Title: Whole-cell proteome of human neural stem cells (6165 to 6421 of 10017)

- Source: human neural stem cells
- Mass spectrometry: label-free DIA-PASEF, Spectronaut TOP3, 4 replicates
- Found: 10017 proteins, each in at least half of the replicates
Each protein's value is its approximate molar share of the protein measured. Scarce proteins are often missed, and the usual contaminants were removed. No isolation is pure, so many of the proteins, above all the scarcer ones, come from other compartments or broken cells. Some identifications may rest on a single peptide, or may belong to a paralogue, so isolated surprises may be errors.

Gene,Name,Share (ppm),Seen in,Annotated in
NCEH1,Neutral cholesterol ester hydrolase 1,18,4/4,cell membrane and microsome
CMTM4,CKLF-like MARVEL transmembrane domain-containing protein 4,18,4/4,membrane
BCL10,B-cell lymphoma/leukemia 10,18,4/4,cytoplasm and perinuclear region
ASAP1,"Arf-GAP with SH3 domain, ANK repeat and PH domain-containing protein 1",18,4/4,cytoplasm and membrane
CALCOCO2,Calcium-binding and coiled-coil domain-containing protein 2,17,4/4,cytoplasm and perinuclear region
ELF2,ETS-related transcription factor Elf-2,17,4/4,nucleus
IFITM2,Interferon-induced transmembrane protein 2,17,4/4,cell membrane and lysosome
AAMDC,Mth938 domain-containing protein,17,4/4,cytoplasm
LRRC8C,Volume-regulated anion channel subunit LRRC8C,17,4/4,cell membrane and endoplasmic reticulum
YIPF2,Protein YIPF2,17,4/4,Golgi and late endosome membrane
NDUFC1,"NADH dehydrogenase [ubiquinone] 1 subunit C1, mitochondrial",17,4/4,mitochondrion
CENPI,Centromere protein I,17,4/4,nucleus and chromosome
THOC7,THO complex subunit 7,17,4/4,cytoplasm and nucleus
SMTN,Smoothelin,17,4/4,cytoplasm and cytoskeleton
USP34,Ubiquitin carboxyl-terminal hydrolase 34,17,4/4,
CADM2,Cell adhesion molecule 2,17,4/4,cell membrane and synapse
ELP4,Elongator complex protein 4,17,4/4,cytoplasm and nucleus
RPUSD4,"Pseudouridylate synthase RPUSD4, mitochondrial",17,4/4,mitochondrion and nucleus
CCDC149,Coiled-coil domain-containing protein 149,17,3/4,
TRPS1,Zinc finger transcription factor Trps1,17,4/4,nucleus
CDON,Cell adhesion molecule-related/down-regulated by oncogenes,17,4/4,cell membrane
COQ7,"NADPH-dependent 3-demethoxyubiquinone 3-hydroxylase, mitochondrial",17,4/4,mitochondrion and nucleus
CAB39L,Calcium-binding protein 39-like,17,4/4,
APC,Adenomatous polyposis coli protein,17,4/4,cell junction and adherens junction
FEZ2,Fasciculation and elongation protein zeta-2,17,4/4,
CHAC2,Glutathione-specific gamma-glutamylcyclotransferase 2,17,4/4,cytoplasm and cytosol
RAB3A,Ras-related protein Rab-3A,17,4/4,cytoplasm and cytosol
MMADHC,Cobalamin trafficking protein CblD,17,4/4,cytoplasm and mitochondrion
SPRYD7,SPRY domain-containing protein 7,17,4/4,
KANK2,KN motif and ankyrin repeat domain-containing protein 2,17,4/4,cytoplasm and mitochondrion
AP4B1,AP-4 complex subunit beta-1,17,4/4,Golgi
NEDD9,Enhancer of filamentation 1,17,4/4,cytoplasm and cell cortex
BNIP3L,BCL2/adenovirus E1B 19 kDa protein-interacting protein 3-like,17,4/4,nucleus and endoplasmic reticulum
MFSD4B,Sodium-dependent glucose transporter 1,17,4/4,apical cell membrane
HECTD2,Probable E3 ubiquitin-protein ligase HECTD2,17,4/4,
MAPDA,N6-Methyl-AMP deaminase,17,4/4,
E2F4,Transcription factor E2F4,17,4/4,nucleus
HECTD3,E3 ubiquitin-protein ligase HECTD3,17,4/4,cytoplasm and perinuclear region
POLR3H,DNA-directed RNA polymerase III subunit RPC8,17,4/4,nucleus
ST6GALNAC3,"Alpha-N-acetylgalactosaminide alpha-2,6-sialyltransferase 3",17,4/4,Golgi
ZCCHC9,Zinc finger CCHC domain-containing protein 9,17,4/4,nucleus and nucleolus
C18orf21,UPF0711 protein C18orf21,17,4/4,
RGS3,Regulator of G-protein signaling 3,17,4/4,cytoplasm and nucleus
CHRM5,Muscarinic acetylcholine receptor M5,17,3/4,cell membrane and postsynaptic cell membrane
FPGT,Fucose-1-phosphate guanylyltransferase,17,4/4,cytoplasm
CC2D1A,Coiled-coil and C2 domain-containing protein 1A,17,4/4,cytoplasm and nucleus
UIMC1,BRCA1-A complex subunit RAP80,17,4/4,nucleus
TLCD4,TLC domain-containing protein 4,17,4/4,membrane
GTF2H1,General transcription factor IIH subunit 1,17,4/4,nucleus
AIG1,Androgen-induced gene 1 protein,17,4/4,cell membrane
SNX33,Sorting nexin-33,17,4/4,cytoplasm and cytosol
PLEKHA6,Pleckstrin homology domain-containing family A member 6,17,4/4,
TBC1D9,TBC1 domain family member 9,17,4/4,
ISY1,Pre-mRNA-splicing factor ISY1 homolog,17,4/4,nucleus
CDIP1,Cell death-inducing p53-target protein 1,17,4/4,late endosome membrane and lysosome
CFAP36,Cilia- and flagella-associated protein 36,17,4/4,nucleus and cytoplasm
PURA,Transcriptional activator protein Pur-alpha,17,4/4,nucleus
CDC7,Cell division cycle 7-related protein kinase,17,4/4,nucleus
PIP4P2,"Type 2 phosphatidylinositol 4,5-bisphosphate 4-phosphatase",17,4/4,late endosome membrane and lysosome
DYNC2I1,Cytoplasmic dynein 2 intermediate chain 1,17,4/4,cell projection and cilium
AZGP1,Zinc-alpha-2-glycoprotein,17,4/4,secreted
SYVN1,E3 ubiquitin-protein ligase synoviolin,17,4/4,endoplasmic reticulum
PAOX,Peroxisomal N(1)-acetyl-spermine/spermidine oxidase,17,4/4,peroxisome and cytoplasm
GPN2,GPN-loop GTPase 2,17,4/4,
ALKBH7,"Alpha-ketoglutarate-dependent dioxygenase alkB homolog 7, mitochondrial",17,4/4,mitochondrion
ARHGAP11A,Rho GTPase-activating protein 11A,17,4/4,nucleus
RHBDD3,Rhomboid domain-containing protein 3,17,4/4,membrane
MLLT1,Protein ENL,17,4/4,nucleus
WIPF1,WAS/WASL-interacting protein family member 1,17,4/4,cytoplasmic vesicle and cytoplasm
MRPL32,Large ribosomal subunit protein bL32m,17,4/4,mitochondrion
WDR24,GATOR2 complex protein WDR24,17,4/4,lysosome
AP5Z1,AP-5 complex subunit zeta-1,17,4/4,cytoplasm and nucleus
VHL,von Hippel-Lindau disease tumor suppressor,17,4/4,cytoplasm and cell membrane
DPP8,Dipeptidyl peptidase 8,17,4/4,cytoplasm
BLOC1S3,Biogenesis of lysosome-related organelles complex 1 subunit 3,17,4/4,cytoplasm
CDKL5,Cyclin-dependent kinase-like 5,17,4/4,nucleus and cytoplasm
MYO1E,Unconventional myosin-Ie,17,4/4,cytoplasm and cytoskeleton
ALAD,Delta-aminolevulinic acid dehydratase,17,4/4,cytoplasm and cytosol
CAAP1,Caspase activity and apoptosis inhibitor 1,17,4/4,
DOLPP1,Dolichyldiphosphatase 1,17,4/4,endoplasmic reticulum
ABCD4,Lysosomal cobalamin transporter ABCD4,17,4/4,endoplasmic reticulum and lysosome
NFKBIB,NF-kappa-B inhibitor beta,17,4/4,cytoplasm and nucleus
CHST10,Carbohydrate sulfotransferase 10,17,4/4,Golgi
SIAE,Sialate O-acetylesterase,17,4/4,lysosome and cytoplasm
LIMCH1,LIM and calponin homology domains-containing protein 1,17,4/4,cytoplasm and cytoskeleton
MERTK,Tyrosine-protein kinase Mer,17,4/4,cell membrane
ENPP1,Ectonucleotide pyrophosphatase/phosphodiesterase family member 1,17,4/4,cell membrane and basolateral cell membrane
USP9Y,Ubiquitin carboxyl-terminal hydrolase 9Y,17,4/4,
SLIT2,Slit homolog 2 protein,17,4/4,secreted
RAB39B,Ras-related protein Rab-39B,17,4/4,cell membrane and cytoplasmic vesicle membrane
CMIP,C-Maf-inducing protein,17,4/4,nucleus and cytoplasm
GID4,Glucose-induced degradation protein 4 homolog,17,4/4,
HES5,Transcription factor HES-5,17,4/4,nucleus
LRRC1,Leucine-rich repeat-containing protein 1,17,4/4,cytoplasm and membrane
CNEP1R1,Nuclear envelope phosphatase-regulatory subunit 1,17,4/4,nucleus and cytoplasm
PISD,"Phosphatidylserine decarboxylase proenzyme, mitochondrial",17,4/4,mitochondrion and cytoplasm
ZNF814,Zinc finger protein 814,17,4/4,
LONP2,"Lon protease homolog 2, peroxisomal",17,4/4,peroxisome
PWP2,Periodic tryptophan protein 2 homolog,17,4/4,nucleus and nucleolus
CEP85,Centrosomal protein of 85 kDa,17,4/4,cytoplasm and cytoskeleton
GPR19,Probable G-protein coupled receptor 19,17,3/4,cell membrane
LSM7,U6 snRNA-associated Sm-like protein LSm7,17,4/4,nucleus
MARF1,Meiosis regulator and mRNA stability factor 1,17,4/4,peroxisome
ZMYM1,Zinc finger MYM-type protein 1,17,4/4,nucleus
SLC7A6,Y+L amino acid transporter 2,17,4/4,cell membrane
RSPRY1,RING finger and SPRY domain-containing protein 1,17,4/4,secreted
FBXO3,F-box only protein 3,17,4/4,nucleus
RIC8B,Chaperone Ric-8B,17,4/4,cytoplasm and cell cortex
CCDC102A,Coiled-coil domain-containing protein 102A,17,4/4,
RPP25,Ribonuclease P protein subunit p25,17,4/4,nucleus and nucleolus
PIGB,"GPI alpha-1,2-mannosyltransferase 3",17,4/4,endoplasmic reticulum
RRP36,Ribosomal RNA processing protein 36 homolog,17,4/4,nucleus and nucleolus
WDTC1,WD and tetratricopeptide repeats protein 1,17,4/4,
ACVR1,Activin receptor type-1,17,4/4,membrane
CHUK,Inhibitor of nuclear factor kappa-B kinase subunit alpha,17,4/4,cytoplasm and nucleus
DAGLA,Diacylglycerol lipase-alpha,17,4/4,cell membrane and postsynaptic density membrane
RNF185,E3 ubiquitin-protein ligase RNF185,17,4/4,mitochondrion and endoplasmic reticulum
TNRC18,Trinucleotide repeat-containing gene 18 protein,17,4/4,
C9orf72,Guanine nucleotide exchange factor C9orf72,17,4/4,cytoplasm and nucleus
HMGN3,High mobility group nucleosome-binding domain-containing protein 3,17,4/4,nucleus
NOM1,Nucleolar MIF4G domain-containing protein 1,17,4/4,nucleus and nucleolus
TTBK2,Tau-tubulin kinase 2,17,4/4,cell projection and cilium
E2F6,Transcription factor E2F6,17,4/4,nucleus
ASL,Argininosuccinate lyase,17,4/4,
NOS3,Nitric oxide synthase 3,17,4/4,cell membrane and membrane
SLC38A10,Solute carrier family 38 member 10,17,4/4,membrane
FLCN,Folliculin,17,4/4,lysosome and cytoplasm
BORCS6,BLOC-1-related complex subunit 6,17,4/4,lysosome
ZSWIM9,Uncharacterized protein ZSWIM9,17,4/4,
ASB3,Ankyrin repeat and SOCS box protein 3,17,4/4,cytoplasm
CAMK2G,Calcium/calmodulin-dependent protein kinase type II subunit gamma,17,4/4,sarcoplasmic reticulum membrane
PPM1E,Protein phosphatase 1E,17,4/4,nucleus and cytoplasm
TMEM169,Transmembrane protein 169,17,4/4,membrane
LDLRAP1,Low density lipoprotein receptor adapter protein 1,17,4/4,cytoplasm
BRSK2,Serine/threonine-protein kinase BRSK2,17,4/4,cytoplasm and cytoskeleton
CAT,Catalase,17,4/4,peroxisome
PTPRU,Receptor-type tyrosine-protein phosphatase U,17,4/4,cell junction and cell membrane
ATR,Serine/threonine-protein kinase ATR,17,4/4,nucleus and chromosome
SNX7,Sorting nexin-7,17,4/4,early endosome membrane
PLEKHM2,Pleckstrin homology domain-containing family M member 2,17,4/4,cytoplasm and lysosome
RNF113A,E3 ubiquitin-protein ligase RNF113A,17,4/4,nucleus
BCORL1,BCL-6 corepressor-like protein 1,17,4/4,nucleus
C1GALT1C1,C1GALT1-specific chaperone 1,17,4/4,membrane
DGKA,Diacylglycerol kinase alpha,17,4/4,cytoplasm and cytosol
HASPIN,Serine/threonine-protein kinase haspin,17,4/4,nucleus and chromosome
ZNF131,Zinc finger protein 131,17,4/4,nucleus
ZSCAN26,Zinc finger and SCAN domain-containing protein 26,17,4/4,nucleus
MTFR1,Mitochondrial fission regulator 1,17,4/4,mitochondrion
ROR1,Inactive tyrosine-protein kinase transmembrane receptor ROR1,17,4/4,membrane and cell projection
ZNF3,Zinc finger protein 3,17,4/4,nucleus
CDK8,Cyclin-dependent kinase 8,17,4/4,nucleus
PKNOX1,Homeobox protein PKNOX1,17,4/4,nucleus
COASY,Bifunctional coenzyme A synthase,17,4/4,cytoplasm and mitochondrion
SNX8,Sorting nexin-8,17,4/4,early endosome membrane
GLB1L2,Beta-galactosidase-1-like protein 2,17,4/4,secreted
CABIN1,Calcineurin-binding protein cabin-1,17,4/4,nucleus
ZNF485,Zinc finger protein 485,17,3/4,nucleus
PLEKHO1,Pleckstrin homology domain-containing family O member 1,17,4/4,cell membrane and nucleus
MLYCD,"Malonyl-CoA decarboxylase, mitochondrial",17,4/4,cytoplasm and mitochondrion
ZNF268,Zinc finger protein 268,17,4/4,nucleus and cytoplasm
CCDC86,Coiled-coil domain-containing protein 86,16,4/4,nucleus and chromosome
PTPMT1,Phosphatidylglycerophosphatase and protein-tyrosine phosphatase 1,16,4/4,mitochondrion
CHST14,Carbohydrate sulfotransferase 14,16,4/4,Golgi
MARK1,Serine/threonine-protein kinase MARK1,16,4/4,cell membrane and cytoplasm
MAPRE3,Microtubule-associated protein RP/EB family member 3,16,4/4,cytoplasm and cytoskeleton
KDM5B,Lysine-specific demethylase 5B,16,4/4,nucleus
TRAF3IP1,TRAF3-interacting protein 1,16,4/4,cytoplasm and cytoskeleton
ZNF148,Zinc finger protein 148,16,4/4,nucleus
KPTN,KICSTOR complex protein kaptin,16,4/4,lysosome and cell projection
ARHGAP33,Rho GTPase-activating protein 33,16,4/4,
TACC2,Transforming acidic coiled-coil-containing protein 2,16,4/4,cytoplasm and nucleus
NEK4,Serine/threonine-protein kinase Nek4,16,4/4,cell projection and cilium
NUDT6,Nucleoside diphosphate-linked moiety X motif 6,16,4/4,cytoplasm and nucleus
ASPHD2,Aspartate beta-hydroxylase domain-containing protein 2,16,4/4,membrane
RASSF2,Ras association domain-containing protein 2,16,4/4,nucleus and cytoplasm
SEC22A,Vesicle-trafficking protein SEC22a,16,4/4,endoplasmic reticulum
SNUPN,Snurportin-1,16,4/4,nucleus and cytoplasm
TMEM50A,Transmembrane protein 50A,16,4/4,membrane
TMEM184C,Transmembrane protein 184C,16,4/4,membrane
NGRN,Neugrin,16,4/4,nucleus and secreted
UNC119,Protein unc-119 homolog A,16,4/4,cytoplasm and cytoskeleton
MCFD2,Multiple coagulation factor deficiency protein 2,16,4/4,endoplasmic reticulum and Golgi
CYBRD1,Plasma membrane ascorbate-dependent reductase CYBRD1,16,4/4,cell membrane and apical cell membrane
MTMR14,"Phosphatidylinositol-3,5-bisphosphate 3-phosphatase MTMR14",16,4/4,cytoplasm
SLC67A1,Solute carrier family 67 member A1,16,4/4,apical cell membrane
SESN2,Sestrin-2,16,4/4,cytoplasm
COX16,"Cytochrome c oxidase assembly protein COX16 homolog, mitochondrial",16,4/4,mitochondrion
DPH6,Diphthine--ammonia ligase,16,4/4,
PXYLP1,2-phosphoxylose phosphatase 1,16,4/4,Golgi
SH3BP5L,SH3 domain-binding protein 5-like,16,4/4,
ZCCHC4,rRNA N(6)-adenosine-methyltransferase ZCCHC4,16,4/4,nucleus and nucleolus
GGA3,ADP-ribosylation factor-binding protein GGA3,16,4/4,Golgi and endosome membrane
SYT7,Synaptotagmin-7,16,3/4,cell membrane and presynaptic cell membrane
TAOK2,Serine/threonine-protein kinase TAO2,16,4/4,cytoplasmic vesicle membrane and cytoplasm
CWC25,Pre-mRNA-splicing factor CWC25 homolog,16,4/4,nucleus
ATG2B,Autophagy-related protein 2 homolog B,16,4/4,preautophagosomal structure membrane and lipid droplet
LIN54,Protein lin-54 homolog,16,4/4,nucleus
CENPS,Centromere protein S,16,4/4,nucleus and chromosome
TRAPPC6A,Trafficking protein particle complex subunit 6A,16,4/4,Golgi and endoplasmic reticulum
TXN2,"Thioredoxin, mitochondrial",16,4/4,mitochondrion
PTPRG,Receptor-type tyrosine-protein phosphatase gamma,16,4/4,membrane
GPATCH1,G patch domain-containing protein 1,16,4/4,
ZNF136,Zinc finger protein 136,16,4/4,nucleus
WRAP73,WD repeat-containing protein WRAP73,16,4/4,cytoplasm and cytoskeleton
KLHL11,Kelch-like protein 11,16,4/4,
BIRC5,Baculoviral IAP repeat-containing protein 5,16,4/4,cytoplasm and nucleus
SEPSECS,O-phosphoseryl-tRNA(Sec) selenium transferase,16,4/4,cytoplasm
ATXN1L,Ataxin-1-like,16,4/4,nucleus and cell projection
BCAS3,BCAS3 microtubule associated cell migration factor,16,4/4,nucleus and cytoplasm
CYB5R2,NADH-cytochrome b5 reductase 2,16,4/4,
SLC2A8,"Solute carrier family 2, facilitated glucose transporter member 8",16,4/4,cell membrane and cytoplasmic vesicle membrane
WFIKKN1,"WAP, Kazal, immunoglobulin, Kunitz and NTR domain-containing protein 1",16,4/4,secreted
MAPK11,Mitogen-activated protein kinase 11,16,4/4,cytoplasm and nucleus
AP4S1,AP-4 complex subunit sigma-1,16,4/4,Golgi
NCBP2AS2,Protein NCBP2AS2,16,4/4,
NTAN1,Protein N-terminal asparagine amidohydrolase,16,4/4,cytoplasm
ANGPTL6,Angiopoietin-related protein 6,16,3/4,secreted
SOWAHC,Ankyrin repeat domain-containing protein SOWAHC,16,4/4,
TRAM2,Translocating chain-associated membrane protein 2,16,4/4,membrane
ZNRF2,E3 ubiquitin-protein ligase ZNRF2,16,4/4,endosome membrane and lysosome
ATF6,Cyclic AMP-dependent transcription factor ATF-6 alpha,16,4/4,endoplasmic reticulum and Golgi
CENPO,Centromere protein O,16,4/4,nucleus and chromosome
ZNF613,Zinc finger protein 613,16,4/4,nucleus
R3HCC1,R3H and coiled-coil domain-containing protein 1,16,4/4,
SCRN2,Secernin-2,16,4/4,
SRCAP,Helicase SRCAP,16,4/4,nucleus
CDR2L,Cerebellar degeneration-related protein 2-like,16,4/4,
UTP15,U3 small nucleolar RNA-associated protein 15 homolog,16,4/4,nucleus and nucleolus
FANCA,Fanconi anemia group A protein,16,4/4,nucleus and cytoplasm
CLDND1,Claudin domain-containing protein 1,16,4/4,cell junction and tight junction
KLF3,Krueppel-like factor 3,16,4/4,nucleus
NKAPD1,Uncharacterized protein NKAPD1,16,4/4,
MAU2,MAU2 chromatid cohesion factor homolog,16,4/4,nucleus and nucleoplasm
TLR3,Toll-like receptor 3,16,4/4,endoplasmic reticulum and endosome membrane
UBE2F,NEDD8-conjugating enzyme UBE2F,16,4/4,
CEP250,Centrosome-associated protein CEP250,16,4/4,cytoplasm and perinuclear region
TMCC3,Transmembrane and coiled-coil domain protein 3,16,4/4,endoplasmic reticulum
IFT22,Intraflagellar transport protein 22 homolog,16,4/4,cell projection and cilium
PAIP2,Polyadenylate-binding protein-interacting protein 2,16,4/4,cytoplasm
ARHGAP28,Rho GTPase-activating protein 28,16,4/4,
ARHGEF39,Rho guanine nucleotide exchange factor 39,16,4/4,cell membrane
ODC1,Ornithine decarboxylase,16,4/4,
MIS18A,Protein Mis18-alpha,16,4/4,nucleus and chromosome
FIG4,Polyphosphoinositide phosphatase,16,4/4,endosome membrane
MED7,Mediator of RNA polymerase II transcription subunit 7,16,4/4,nucleus
TUT7,Terminal uridylyltransferase 7,16,4/4,cytoplasm
SPATA13,Spermatogenesis-associated protein 13,16,4/4,cytoplasm and cell projection
CDC42SE2,CDC42 small effector protein 2,16,4/4,cytoplasm and cytoskeleton
TMEM167B,Protein kish-B,16,4/4,Golgi
RBFA,"Putative ribosome-binding factor A, mitochondrial",16,4/4,mitochondrion
GUSB,Beta-glucuronidase,16,4/4,lysosome
MCEE,"Methylmalonyl-CoA epimerase, mitochondrial",16,4/4,mitochondrion
CCDC174,Coiled-coil domain-containing protein 174,16,4/4,nucleus
TAF11,Transcription initiation factor TFIID subunit 11,16,4/4,nucleus
R3HCC1L,Coiled-coil domain-containing protein R3HCC1L,16,4/4,
SECISBP2,Selenocysteine insertion sequence-binding protein 2,16,4/4,nucleus and mitochondrion
RTN2,Reticulon-2,16,4/4,endoplasmic reticulum and sarcoplasmic reticulum membrane